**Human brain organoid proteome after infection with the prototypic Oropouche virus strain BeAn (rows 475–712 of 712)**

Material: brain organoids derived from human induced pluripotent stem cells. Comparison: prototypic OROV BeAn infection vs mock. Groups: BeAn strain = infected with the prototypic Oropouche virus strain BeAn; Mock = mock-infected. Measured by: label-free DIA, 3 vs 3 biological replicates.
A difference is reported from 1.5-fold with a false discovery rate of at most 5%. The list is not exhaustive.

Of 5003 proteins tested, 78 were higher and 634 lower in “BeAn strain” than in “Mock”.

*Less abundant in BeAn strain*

| gene | accession | name | fold | same direction in |
| --- | --- | --- | --- | --- |
| RPS8 | P62241 | Small ribosomal subunit protein eS8 | 1.9× | 3/3 |
| ZNF706 | Q9Y5V0 | Zinc finger protein 706 | 1.9× | 3/3 |
| FXR1 | P51114 | RNA-binding protein FXR1 | 1.9× | 3/3 |
| KIDINS220 | Q9ULH0 | Kinase D-interacting substrate of 220 kDa | 1.9× | 3/3 |
| PPFIBP2 | Q8ND30 | Liprin-beta-2 | 1.9× | 2/2 |
| CUL7 | Q14999 | Cullin-7 | 1.9× | 3/3 |
| RPS10 | P46783 | Small ribosomal subunit protein eS10 | 1.9× | 3/3 |
| NDUFS6 | O75380 | NADH dehydrogenase [ubiquinone] iron-sulfur protein 6, mitochondrial | 1.9× | 3/3 |
| MRPL20 | Q9BYC9 | Large ribosomal subunit protein bL20m | 1.9× | 3/3 |
| KLHL22 | Q53GT1 | Kelch-like protein 22 | 1.9× | 3/3 |
| ZC3H14 | Q6PJT7 | Zinc finger CCCH domain-containing protein 14 | 1.9× | 3/3 |
| DDR1 | Q08345 | Epithelial discoidin domain-containing receptor 1 | 1.9× | 2/2 |
| ACSF2 | Q96CM8 | Medium-chain acyl-CoA ligase ACSF2, mitochondrial | 1.9× | 3/3 |
| NDUFA6 | P56556 | NADH dehydrogenase [ubiquinone] 1 alpha subcomplex subunit 6 | 1.9× | 3/3 |
| HOOK1 | Q9UJC3 | Protein Hook homolog 1 | 1.9× | 3/3 |
| RPS2 | P15880 | Small ribosomal subunit protein uS5 | 1.9× | 3/3 |
| NFS1 | Q9Y697 | Cysteine desulfurase | 1.9× | 3/3 |
| KIF13B | Q9NQT8 | Kinesin-like protein KIF13B | 1.9× | 3/3 |
| PTPRZ1 | P23471 | Receptor-type tyrosine-protein phosphatase zeta | 1.9× | 3/3 |
| TSPO | P30536 | Translocator protein | 1.9× | 3/3 |
| ZFR | Q96KR1 | Zinc finger RNA-binding protein | 1.9× | 3/3 |
| SLC7A6OS | Q96CW6 | Probable RNA polymerase II nuclear localization protein SLC7A6OS | 1.9× | 3/3 |
| CRNKL1 | Q9BZJ0 | Crooked neck-like protein 1 | 1.9× | 3/3 |
| RBM22 | Q9NW64 | Pre-mRNA-splicing factor RBM22 | 1.9× | 3/3 |
| N4BP2 | Q86UW6 | NEDD4-binding protein 2 | 1.9× | 2/2 |
| GLUL | P15104 | Glutamine synthetase | 1.9× | 3/3 |
| APC | P25054 | Adenomatous polyposis coli protein | 1.9× | 2/2 |
| RPS26 | P62854 | Small ribosomal subunit protein eS26 | 1.9× | 3/3 |
| PM20D2 | Q8IYS1 | Xaa-Arg dipeptidase | 1.9× | 3/3 |
| RHBDD2 | Q6NTF9 | Rhomboid domain-containing protein 2 | 1.9× | 3/3 |
| FAM117B | Q6P1L5 | Protein FAM117B | 1.9× | 2/2 |
| SON | P18583 | Protein SON | 1.9× | 3/3 |
| CPD | O75976 | Carboxypeptidase D | 1.9× | 3/3 |
| CRB2 | Q5IJ48 | Protein crumbs homolog 2 | 1.9× | 3/3 |
| MAVS | Q7Z434 | Mitochondrial antiviral-signaling protein | 1.9× | 3/3 |
| DTX3 | Q8N9I9 | Probable E3 ubiquitin-protein ligase DTX3 | 1.9× | 3/3 |
| CCDC71 | Q8IV32 | Coiled-coil domain-containing protein 71 | 1.9× | 3/3 |
| SMU1 | Q2TAY7 | WD40 repeat-containing protein SMU1 | 1.9× | 3/3 |
| RPS9 | P46781 | Small ribosomal subunit protein uS4 | 1.9× | 3/3 |
| HNRNPA0 | Q13151 | Heterogeneous nuclear ribonucleoprotein A0 | 1.9× | 3/3 |
| ECSIT | Q9BQ95 | Evolutionarily conserved signaling intermediate in Toll pathway, mitochondrial | 1.9× | 3/3 |
| CACHD1 | Q5VU97 | VWFA and cache domain-containing protein 1 | 1.9× | 3/3 |
| RARS2 | Q5T160 | Probable arginine--tRNA ligase, mitochondrial | 1.8× | 2/2 |
| LRP1 | Q07954 | Prolow-density lipoprotein receptor-related protein 1 | 1.8× | 3/3 |
| LINGO1 | Q96FE5 | Leucine-rich repeat and immunoglobulin-like domain-containing nogo receptor-interacting protein 1 | 1.8× | 3/3 |
| SCO2 | O43819 | Protein SCO2 homolog, mitochondrial | 1.8× | 2/2 |
| TBL3 | Q12788 | Transducin beta-like protein 3 | 1.8× | 2/2 |
| LRCH2 | Q5VUJ6 | Leucine-rich repeat and calponin homology domain-containing protein 2 | 1.8× | 3/3 |
| NDUFV2 | P19404 | NADH dehydrogenase [ubiquinone] flavoprotein 2, mitochondrial | 1.8× | 3/3 |
| CIRBP | Q14011 | Cold-inducible RNA-binding protein | 1.8× | 3/3 |
| FAM162A | Q96A26 | Protein FAM162A | 1.8× | 3/3 |
| SPART | Q8N0X7 | Spartin | 1.8× | 3/3 |
| SELENOO | Q9BVL4 | Protein adenylyltransferase SelO, mitochondrial | 1.8× | 2/2 |
| CEND1 | Q8N111 | Cell cycle exit and neuronal differentiation protein 1 | 1.8× | 3/3 |
| MCAM | P43121 | Cell surface glycoprotein MUC18 | 1.8× | 3/3 |
| SMAD1 | Q15797 | Mothers against decapentaplegic homolog 1 | 1.8× | 3/3 |
| LAGE3 | Q14657 | EKC/KEOPS complex subunit LAGE3 | 1.8× | 3/3 |
| PPIL2 | Q13356 | RING-type E3 ubiquitin-protein ligase PPIL2 | 1.8× | 3/3 |
| BOD1L1 | Q8NFC6 | Biorientation of chromosomes in cell division protein 1-like 1 | 1.8× | 3/3 |
| RWDD4 | Q6NW29 | RWD domain-containing protein 4 | 1.8× | 2/2 |
| PALMD | Q9NP74 | Palmdelphin | 1.8× | 3/3 |
| CSNK1A1 | P48729 | Casein kinase I isoform alpha | 1.8× | 3/3 |
| CEP131 | Q9UPN4 | Centrosomal protein of 131 kDa | 1.8× | 3/3 |
| CWC15 | Q9P013 | Spliceosome-associated protein CWC15 homolog | 1.8× | 3/3 |
| GJA1 | P17302 | Gap junction alpha-1 protein | 1.8× | 3/3 |
| TAGLN2 | P37802 | Transgelin-2 | 1.8× | 3/3 |
| EFS | O43281 | Embryonal Fyn-associated substrate | 1.8× | 2/2 |
| WNT5A | P41221 | Protein Wnt-5a | 1.8× | 3/3 |
| SQSTM1 | Q13501 | Sequestosome-1 | 1.8× | 3/3 |
| ATP6AP1 | Q15904 | V-type proton ATPase subunit S1 | 1.8× | 2/2 |
| RPL22 | P35268 | Large ribosomal subunit protein eL22 | 1.8× | 3/3 |
| EFR3B | Q9Y2G0 | Protein EFR3 homolog B | 1.8× | 3/3 |
| RBM27 | Q9P2N5 | RNA-binding protein 27 | 1.8× | 3/3 |
| LY6H | O94772 | Lymphocyte antigen 6H | 1.8× | 2/2 |
| MSI2 | Q96DH6 | RNA-binding protein Musashi homolog 2 | 1.8× | 3/3 |
| ENY2 | Q9NPA8 | Transcription and mRNA export factor ENY2 | 1.8× | 3/3 |
| SLIRP | Q9GZT3 | SRA stem-loop-interacting RNA-binding protein, mitochondrial | 1.8× | 3/3 |
| RBM34 | P42696 | RNA-binding protein 34 | 1.8× | 2/2 |
| RRBP1 | Q9P2E9 | Ribosome-binding protein 1 | 1.8× | 3/3 |
| ATP6V0D1 | P61421 | V-type proton ATPase subunit d 1 | 1.8× | 3/3 |
| MIPEP | Q99797 | Mitochondrial intermediate peptidase | 1.8× | 2/2 |
| TJAP1 | Q5JTD0 | Tight junction-associated protein 1 | 1.8× | 3/3 |
| RPS20 | P60866 | Small ribosomal subunit protein uS10 | 1.8× | 3/3 |
| ADAR | P55265 | Double-stranded RNA-specific adenosine deaminase | 1.8× | 3/3 |
| LDLR | P01130 | Low-density lipoprotein receptor | 1.7× | 3/3 |
| ZC3H11A | O75152 | Zinc finger CCCH domain-containing protein 11A | 1.7× | 3/3 |
| DMRT3 | Q9NQL9 | Doublesex- and mab-3-related transcription factor 3 | 1.7× | 2/2 |
| PTGFRN | Q9P2B2 | Prostaglandin F2 receptor negative regulator | 1.7× | 2/2 |
| UTRN | P46939 | Utrophin | 1.7× | 3/3 |
| PRRC2C | Q9Y520 | Protein PRRC2C | 1.7× | 3/3 |
| PRPF38A | Q8NAV1 | Pre-mRNA-splicing factor 38A | 1.7× | 3/3 |
| TMT1A | Q9H8H3 | Thiol S-methyltransferase TMT1A | 1.7× | 3/3 |
| SART1 | O43290 | U4/U6.U5 tri-snRNP-associated protein 1 | 1.7× | 3/3 |
| HDAC4 | P56524 | Histone deacetylase 4 | 1.7× | 2/2 |
| HSPA13 | P48723 | Heat shock 70 kDa protein 13 | 1.7× | 3/3 |
| MFF | Q9GZY8 | Mitochondrial fission factor | 1.7× | 3/3 |
| MKI67 | P46013 | Proliferation marker protein Ki-67 | 1.7× | 3/3 |
| MPC2 | O95563 | Mitochondrial pyruvate carrier 2 | 1.7× | 3/3 |
| ELAVL4 | P26378 | ELAV-like protein 4 | 1.7× | 3/3 |
| SF1 | Q15637 | Splicing factor 1 | 1.7× | 3/3 |
| SYNGR1 | O43759 | Synaptogyrin-1 | 1.7× | 3/3 |
| TOMM22 | Q9NS69 | Mitochondrial import receptor subunit TOM22 homolog | 1.7× | 3/3 |
| ARL6 | Q9H0F7 | ADP-ribosylation factor-like protein 6 | 1.7× | 3/3 |
| KRR1 | Q13601 | KRR1 small subunit processome component homolog | 1.7× | 2/2 |
| LSM3 | P62310 | U6 snRNA-associated Sm-like protein LSm3 | 1.7× | 3/3 |
| ZNF609 | O15014 | Zinc finger protein 609 | 1.7× | 3/3 |
| SPTLC1 | O15269 | Serine palmitoyltransferase 1 | 1.7× | 3/3 |
| FUBP3 | Q96I24 | Far upstream element-binding protein 3 | 1.7× | 3/3 |
| TOR1AIP2 | Q8NFQ8 | Torsin-1A-interacting protein 2 | 1.7× | 3/3 |
| ZC3H15 | Q8WU90 | Zinc finger CCCH domain-containing protein 15 | 1.7× | 3/3 |
| GPR107 | Q5VW38 | Protein GPR107 | 1.7× | 3/3 |
| CLPB | Q9H078 | Mitochondrial disaggregase | 1.7× | 3/3 |
| RPRD2 | Q5VT52 | Regulation of nuclear pre-mRNA domain-containing protein 2 | 1.7× | 3/3 |
| PRPF3 | O43395 | U4/U6 small nuclear ribonucleoprotein Prp3 | 1.7× | 3/3 |
| SHTN1 | A0MZ66 | Shootin-1 | 1.7× | 3/3 |
| GCC2 | Q8IWJ2 | GRIP and coiled-coil domain-containing protein 2 | 1.7× | 3/3 |
| JMJD7 | P0C870 | Bifunctional peptidase and (3S)-lysyl hydroxylase JMJD7 | 1.7× | 3/3 |
| MTMR6 | Q9Y217 | Phosphatidylinositol-3,5-bisphosphate 3-phosphatase MTMR6 | 1.7× | 3/3 |
| REEP1 | Q9H902 | Receptor expression-enhancing protein 1 | 1.7× | 3/3 |
| UBAP2L | Q14157 | Ubiquitin-associated protein 2-like | 1.7× | 3/3 |
| LYSMD1 | Q96S90 | LysM and putative peptidoglycan-binding domain-containing protein 1 | 1.7× | 3/3 |
| PDE4DIP | Q5VU43 | Myomegalin | 1.7× | 3/3 |
| AHNAK | Q09666 | Neuroblast differentiation-associated protein AHNAK | 1.7× | 3/3 |
| ADGRL1 | O94910 | Adhesion G protein-coupled receptor L1 | 1.7× | 3/3 |
| RPS7 | P62081 | Small ribosomal subunit protein eS7 | 1.7× | 3/3 |
| PLOD2 | O00469 | Procollagen-lysine,2-oxoglutarate 5-dioxygenase 2 | 1.7× | 3/3 |
| PPP1R2 | P41236 | Protein phosphatase inhibitor 2 | 1.7× | 3/3 |
| NISCH | Q9Y2I1 | Nischarin | 1.7× | 3/3 |
| EPHA4 | P54764 | Ephrin type-A receptor 4 | 1.7× | 3/3 |
| SDCBP | O00560 | Syntenin-1 | 1.7× | 3/3 |
| ASTN1 | O14525 | Astrotactin-1 | 1.7× | 3/3 |
| RPSA | P08865 | Small ribosomal subunit protein uS2 | 1.7× | 3/3 |
| NDUFS1 | P28331 | NADH-ubiquinone oxidoreductase 75 kDa subunit, mitochondrial | 1.7× | 3/3 |
| PITRM1 | Q5JRX3 | Presequence protease, mitochondrial | 1.7× | 3/3 |
| ELAVL2 | Q12926 | ELAV-like protein 2 | 1.7× | 3/3 |
| NDUFAF3 | Q9BU61 | NADH dehydrogenase [ubiquinone] 1 alpha subcomplex assembly factor 3 | 1.7× | 3/3 |
| ZNF24 | P17028 | Zinc finger protein 24 | 1.7× | 3/3 |
| NOVA1 | P51513 | RNA-binding protein Nova-1 | 1.7× | 3/3 |
| HTRA1 | Q92743 | Serine protease HTRA1 | 1.6× | 3/3 |
| TCF25 | Q9BQ70 | Ribosome quality control complex subunit TCF25 | 1.6× | 3/3 |
| RSRC2 | Q7L4I2 | Arginine/serine-rich coiled-coil protein 2 | 1.6× | 3/3 |
| NEDD1 | Q8NHV4 | Protein NEDD1 | 1.6× | 3/3 |
| CC2D1A | Q6P1N0 | Coiled-coil and C2 domain-containing protein 1A | 1.6× | 3/3 |
| RBP1 | P09455 | Retinol-binding protein 1 | 1.6× | 3/3 |
| IGSF8 | Q969P0 | Immunoglobulin superfamily member 8 | 1.6× | 3/3 |
| MARK1 | Q9P0L2 | Serine/threonine-protein kinase MARK1 | 1.6× | 3/3 |
| MTPAP | Q9NVV4 | Poly(A) RNA polymerase, mitochondrial | 1.6× | 2/2 |
| GTPBP4 | Q9BZE4 | GTP-binding protein 4 | 1.6× | 3/3 |
| FAM107B | Q9H098 | Protein FAM107B | 1.6× | 2/2 |
| RPS3A | P61247 | Small ribosomal subunit protein eS1 | 1.6× | 3/3 |
| SH3BGRL | O75368 | Adapter SH3BGRL | 1.6× | 3/3 |
| XXYLT1 | Q8NBI6 | Xyloside xylosyltransferase 1 | 1.6× | 3/3 |
| AKAP9 | Q99996 | A-kinase anchor protein 9 | 1.6× | 3/3 |
| HERC1 | Q15751 | Probable E3 ubiquitin-protein ligase HERC1 | 1.6× | 3/3 |
| RAPGEF2 | Q9Y4G8 | Rap guanine nucleotide exchange factor 2 | 1.6× | 3/3 |
| PRKCA | P17252 | Protein kinase C alpha type | 1.6× | 3/3 |
| POLDIP2 | Q9Y2S7 | Polymerase delta-interacting protein 2 | 1.6× | 3/3 |
| NDUFA12 | Q9UI09 | NADH dehydrogenase [ubiquinone] 1 alpha subcomplex subunit 12 | 1.6× | 3/3 |
| CELF3 | Q5SZQ8 | CUGBP Elav-like family member 3 | 1.6× | 3/3 |
| TST | Q16762 | Thiosulfate sulfurtransferase | 1.6× | 3/3 |
| OTUD4 | Q01804 | OTU domain-containing protein 4 | 1.6× | 3/3 |
| TACO1 | Q9BSH4 | Translational activator of cytochrome c oxidase 1 | 1.6× | 3/3 |
| DCAF7 | P61962 | DDB1- and CUL4-associated factor 7 | 1.6× | 3/3 |
| TIMM50 | Q3ZCQ8 | Mitochondrial import inner membrane translocase subunit TIM50 | 1.6× | 3/3 |
| FECH | P22830 | Ferrochelatase, mitochondrial | 1.6× | 3/3 |
| ARL2BP | Q9Y2Y0 | ADP-ribosylation factor-like protein 2-binding protein | 1.6× | 3/3 |
| RRP8 | O43159 | Ribosomal RNA-processing protein 8 | 1.6× | 3/3 |
| GOLGA7 | Q7Z5G4 | Golgin subfamily A member 7 | 1.6× | 3/3 |
| DNAJB6 | O75190 | DnaJ homolog subfamily B member 6 | 1.6× | 2/2 |
| ATP2C1 | P98194 | Calcium-transporting ATPase type 2C member 1 | 1.6× | 3/3 |
| SPATS2 | Q86XZ4 | Spermatogenesis-associated serine-rich protein 2 | 1.6× | 3/3 |
| SRRM2 | Q9UQ35 | Serine/arginine repetitive matrix protein 2 | 1.6× | 3/3 |
| CHD7 | Q9P2D1 | Chromodomain-helicase-DNA-binding protein 7 | 1.6× | 3/3 |
| MPDZ | O75970 | Multiple PDZ domain protein | 1.6× | 3/3 |
| CADM1 | Q9BY67 | Cell adhesion molecule 1 | 1.6× | 3/3 |
| ASF1A | Q9Y294 | Histone chaperone ASF1A | 1.6× | 3/3 |
| RNF146 | Q9NTX7 | E3 ubiquitin-protein ligase RNF146 | 1.6× | 3/3 |
| NDUFAF2 | Q8N183 | NADH dehydrogenase [ubiquinone] 1 alpha subcomplex assembly factor 2 | 1.6× | 3/3 |
| TRMT2A | Q8IZ69 | tRNA (uracil-5-)-methyltransferase homolog A | 1.6× | 3/3 |
| CETN2 | P41208 | Centrin-2 | 1.6× | 3/3 |
| FBXO42 | Q6P3S6 | F-box only protein 42 | 1.6× | 3/3 |
| BUD31 | P41223 | Protein BUD31 homolog | 1.6× | 3/3 |
| GPC2 | Q8N158 | Glypican-2 | 1.6× | 3/3 |
| DDX47 | Q9H0S4 | Probable ATP-dependent RNA helicase DDX47 | 1.6× | 3/3 |
| CDC42EP4 | Q9H3Q1 | Cdc42 effector protein 4 | 1.6× | 3/3 |
| RRM2 | P31350 | Ribonucleoside-diphosphate reductase subunit M2 | 1.6× | 3/3 |
| ELOB | Q15370 | Elongin-B | 1.6× | 3/3 |
| FLRT3 | Q9NZU0 | Leucine-rich repeat transmembrane protein FLRT3 | 1.6× | 3/3 |
| SUFU | Q9UMX1 | Suppressor of fused homolog | 1.6× | 3/3 |
| KPNA2 | P52292 | Importin subunit alpha-1 | 1.6× | 3/3 |
| STON1 | Q9Y6Q2 | Stonin-1 | 1.6× | 3/3 |
| SMNDC1 | O75940 | Survival of motor neuron-related-splicing factor 30 | 1.6× | 3/3 |
| PKN1 | Q16512 | Serine/threonine-protein kinase N1 | 1.6× | 3/3 |
| BIRC6 | Q9NR09 | Dual E2 ubiquitin-conjugating enzyme/E3 ubiquitin-protein ligase BIRC6 | 1.6× | 3/3 |
| CAB39L | Q9H9S4 | Calcium-binding protein 39-like | 1.6× | 3/3 |
| QSOX2 | Q6ZRP7 | Sulfhydryl oxidase 2 | 1.6× | 3/3 |
| PTPN13 | Q12923 | Tyrosine-protein phosphatase non-receptor type 13 | 1.6× | 3/3 |
| PIH1D1 | Q9NWS0 | PIH1 domain-containing protein 1 | 1.6× | 3/3 |
| ERBIN | Q96RT1 | Erbin | 1.6× | 3/3 |
| NECTIN2 | Q92692 | Nectin-2 | 1.6× | 3/3 |
| GTF2H2/GTF2H2C | Q13888 | General transcription factor IIH subunit 2 | 1.6× | 2/2 |
| DCAF11 | Q8TEB1 | DDB1- and CUL4-associated factor 11 | 1.6× | 3/3 |
| RPS5 | P46782 | Small ribosomal subunit protein uS7 | 1.6× | 3/3 |
| PEA15 | Q15121 | Astrocytic phosphoprotein PEA-15 | 1.6× | 3/3 |
| KIAA1217 | Q5T5P2 | Sickle tail protein homolog | 1.6× | 3/3 |
| NOP9 | Q86U38 | Nucleolar protein 9 | 1.6× | 3/3 |
| NDUFA7 | O95182 | NADH dehydrogenase [ubiquinone] 1 alpha subcomplex subunit 7 | 1.6× | 3/3 |
| GOLGA5 | Q8TBA6 | Golgin subfamily A member 5 | 1.6× | 3/3 |
| UNC119 | Q13432 | Protein unc-119 homolog A | 1.6× | 2/2 |
| ATXN2 | Q99700 | Ataxin-2 | 1.6× | 3/3 |
| NSD2 | O96028 | Histone-lysine N-methyltransferase NSD2 | 1.5× | 3/3 |
| TSC22D1 | Q15714 | TSC22 domain family protein 1 | 1.5× | 3/3 |
| KAZN | Q674X7 | Kazrin | 1.5× | 3/3 |
| SNAP29 | O95721 | Synaptosomal-associated protein 29 | 1.5× | 3/3 |
| PTPRG | P23470 | Receptor-type tyrosine-protein phosphatase gamma | 1.5× | 3/3 |
| ALKBH5 | Q6P6C2 | RNA demethylase ALKBH5 | 1.5× | 3/3 |
| PHAX | Q9H814 | Phosphorylated adapter RNA export protein | 1.5× | 3/3 |
| PPP1R10 | Q96QC0 | Serine/threonine-protein phosphatase 1 regulatory subunit 10 | 1.5× | 3/3 |
| PNPLA4 | P41247 | Patatin-like phospholipase domain-containing protein 4 | 1.5× | 3/3 |
| TECR | Q9NZ01 | Very-long-chain enoyl-CoA reductase | 1.5× | 3/3 |
| LARP1 | Q6PKG0 | La-related protein 1 | 1.5× | 3/3 |
| UBE2G1 | P62253 | Ubiquitin-conjugating enzyme E2 G1 | 1.5× | 3/3 |
| GPC4 | O75487 | Glypican-4 | 1.5× | 3/3 |
| NDUFV1 | P49821 | NADH dehydrogenase [ubiquinone] flavoprotein 1, mitochondrial | 1.5× | 3/3 |
| NDUFA4 | O00483 | Cytochrome c oxidase subunit NDUFA4 | 1.5× | 3/3 |
| LAMTOR3 | Q9UHA4 | Ragulator complex protein LAMTOR3 | 1.5× | 3/3 |
| RB1 | P06400 | Retinoblastoma-associated protein | 1.5× | 3/3 |
| SERBP1 | Q8NC51 | SERPINE1 mRNA-binding protein 1 | 1.5× | 3/3 |
| GOLGB1 | Q14789 | Golgin subfamily B member 1 | 1.5× | 3/3 |
| ERCC2 | P18074 | General transcription and DNA repair factor IIH helicase subunit XPD | 1.5× | 3/3 |
| LSAMP | Q13449 | Limbic system-associated membrane protein | 1.5× | 3/3 |
| BAZ2A | Q9UIF9 | Bromodomain adjacent to zinc finger domain protein 2A | 1.5× | 3/3 |
| GABARAPL2 | P60520 | Gamma-aminobutyric acid receptor-associated protein-like 2 | 1.5× | 3/3 |
| UFM1 | P61960 | Ubiquitin-fold modifier 1 | 1.5× | 3/3 |
| PTDSS1 | P48651 | Phosphatidylserine synthase 1 | 1.5× | 3/3 |
| HMCES | Q96FZ2 | Abasic site processing protein HMCES | 1.5× | 3/3 |
| DUSP23 | Q9BVJ7 | Dual specificity protein phosphatase 23 | 1.5× | 2/2 |
| IFT57 | Q9NWB7 | Intraflagellar transport protein 57 homolog | 1.5× | 3/3 |